## Cbfb, Core-binding factor subunit beta in Rattus norvegicus

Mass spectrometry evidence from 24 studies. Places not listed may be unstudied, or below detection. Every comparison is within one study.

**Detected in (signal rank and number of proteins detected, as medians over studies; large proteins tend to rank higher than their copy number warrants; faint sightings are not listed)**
  heart primordium  rank 1700 of 7200 (1 study)
  cultured neuronal cells  rank 1600 of 6300 (1 study)
  primitive heart tube  rank 1700 of 7100 (1 study)
  NR8383 cells  rank 1600 of 6000 (1 study)
  thymus  rank 1300 of 3800 (1 study)
  oligodendrocyte precursor cells  rank 1300 of 3400 (1 study)
  PC12 cells  rank 1500 of 3900 (1 study)
  INS-1 cells  rank 2100 of 5000 (1 study)
  INS-1E cells  rank 3100 of 10000 (1 study)
  trigeminal ganglion  rank 2500 of 4800 (1 study)
  astrocytes  rank 2200 of 3700 (1 study)
  skeletal muscle  rank 2200 of 3400 (1 study)
  spinal cord  rank 3300 of 7100 (1 study)
  cardiomyocytes  rank 2800 of 4700 (2 studies, 2100 to 3600)
  R28 cells  rank 2800 of 4200 (1 study)
  bone marrow mesenchymal stromal cells  rank 3700 of 7300 (1 study)
  liver  rank 3500 of 5900 (2 studies, 3000 to 4000)
  neurointermediate lobe of pituitary  rank 4500 of 7300 (2 studies, 3700 to 5300)
  heart  rank 4400 of 6700 (1 study)
  kidney  rank 5000 of 7600 (2 studies, 4700 to 5300)

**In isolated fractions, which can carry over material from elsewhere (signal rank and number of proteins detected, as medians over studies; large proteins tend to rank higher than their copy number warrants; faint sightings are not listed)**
  INS-1E cells, cytoplasm  rank 1400 of 6800 (1 study)

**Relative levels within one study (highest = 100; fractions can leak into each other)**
  fractions of INS-1E cells: cytoplasm 100, whole 31, nucleus 13, membranes 7

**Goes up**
  7-day myotubes vs undifferentiated myoblasts — membrane-enriched fraction of rat L6 myoblast cell line differentiated into myotubes — 1.3× (n=3)

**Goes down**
  thapsigargin 200 nM (24 h) vs untreated — rat INS-1E insulinoma cells — 1.3× (n=2)

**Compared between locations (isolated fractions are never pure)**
  cytoplasm vs total lysate — Rattus norvegicus INS-1E cells — 2.4× higher (n=3)
  membrane fraction vs total lysate — Rattus norvegicus INS-1E cells — 5.7× lower (n=3)
  nucleus vs total lysate — Rattus norvegicus INS-1E cells — 2.6× lower (n=3)
  leg muscle vs kidney — Rattus norvegicus — 6.4× higher (n=4)